## Bos taurus SHMT2 Serine hydroxymethyltransferase, mitochondrial [Q3SZ20]

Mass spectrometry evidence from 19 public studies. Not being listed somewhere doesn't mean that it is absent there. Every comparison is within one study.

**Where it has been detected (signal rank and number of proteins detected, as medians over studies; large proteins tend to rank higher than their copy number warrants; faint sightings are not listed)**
MDBK cells (Bos taurus with Caprine alphaherpesvirus 1) | #120 of 3100 (1 study)
myoblasts | #160 of 4800 (1 study)
MDBK cells | #130 of 3100 (1 study)
cumulus cells | #170 of 2100 (1 study)
granulosa cells | #270 of 4100 (1 study)
rumen epithelium | #250 of 3000 (1 study)
kidney | #390 of 5200 (1 study)
4-6 cell embryo | #350 of 1600 (1 study)
blastocyst | #450 of 2200 (2 studies, 260 to 640)
corpus luteum | #420 of 1700 (1 study)
endometrial epithelial cells | #420 of 1700 (1 study)
8-12 cell embryo | #410 of 1600 (1 study)
embryo | #460 of 1700 (1 study)
oocytes | #310 of 700 (2 studies, 300 to 310)
submandibular gland | #900 of 3100 (1 study)
anterior pituitary | #1400 of 3800 (1 study)
arcuate nucleus | #1900 of 4300 (1 study)
testis | #1900 of 4400 (1 study)

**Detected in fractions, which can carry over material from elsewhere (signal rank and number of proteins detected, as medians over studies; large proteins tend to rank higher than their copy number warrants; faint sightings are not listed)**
heart, mitochondria | #620 of 3500 (1 study)

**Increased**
blastocyst vs 8-12 cell stage, in pools of 4 in vivo-developed embryos from Holstein donor cows: 2.5x (n=4)

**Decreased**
estrous cycle day 8-12 vs day 5-7, in corpus luteum of German Fleckvieh dairy cows: 2.3x (n=8)
conventional differentiation medium vs undifferentiated myoblasts in myoblast medium, in primary bovine myoblast lines derived from skeletal muscle and expanded in culture: 1.9x (n=2)

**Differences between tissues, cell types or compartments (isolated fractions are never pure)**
endometrium vs oviduct, in Bos taurus decellularized extracellular matrix: 2.2x higher (n=10)